# PP_3638 Acyl-CoA dehydrogenase, putative, Pseudomonas putida

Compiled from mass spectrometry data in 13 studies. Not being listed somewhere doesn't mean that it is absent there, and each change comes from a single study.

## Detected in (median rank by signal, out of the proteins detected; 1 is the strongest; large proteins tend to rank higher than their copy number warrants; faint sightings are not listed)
- cultured cells [#850 of 2100 (12 studies, middle half 560 to 960)]

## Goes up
- acetate vs glucose as carbon source [Pseudomonas putida KT2440 wild-type strain cultures]: 3.3× (n=3)
- 48 h vs 8 h in deepwell plates [Pseudomonas putida KT2440 engineered strain 2595]: 1.5× (n=3)
- CRISPRi PP_0814+PP_0815+PP_1506 vs control strain [Pseudomonas putida KT2440 CRISPRi strains engineered for isoprenol production]: 4× (n=3)
- 30 mM NaF vs no NaF in PP_3125 deletion [Pseudomonas putida KT2440 cells in early exponential growth]: 3.5× (n=3)
- 0.2 mM NaF vs no NaF in crcB deletion [Pseudomonas putida KT2440 cells in early exponential growth]: 2.7× (n=3)
- 50 uM PQQ vs DMSO, start-phase culture [Pseudomonas putida KT2440 cells]: 1.6× (n=4)

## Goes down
- gacA deletion vs parent strain [engineered Pseudomonas putida KT2440 strain 2162 cells]: 21× (n=4)
- L-malate added to D-alanine vs D-alanine alone [engineered Pseudomonas putida KT2440 strain grown in M9 minimal medium]: 3.7× (n=3)
- evolved strain LSM1 vs parental strain JE3692, both in glucose minimal medium [cells of engineered Pseudomonas putida KT2440 strains]: 2.1× (n=4)
- 1 g/L isoprenol vs glucose [Pseudomonas putida KT2440 wild-type cells carrying plasmid pTE518]: 2.5× (n=2)
- 2 g/L isoprenol vs glucose [Pseudomonas putida KT2440 wild-type cells carrying plasmid pTE518]: 2.7× (n=2)
- acetate-evolved clone vs parental strain, both grown in 100 mM acetate [genome-reduced Pseudomonas putida KT2440 SEM1.4 cells grown on acetate minimal medium]: quantified only in Parental (n=4)
- gacA E197K and fabB L77P double mutant vs parental strain, both grown in 100 mM acetate [genome-reduced Pseudomonas putida KT2440 SEM1.4 cells grown on acetate minimal medium]: quantified only in Parental (n=4)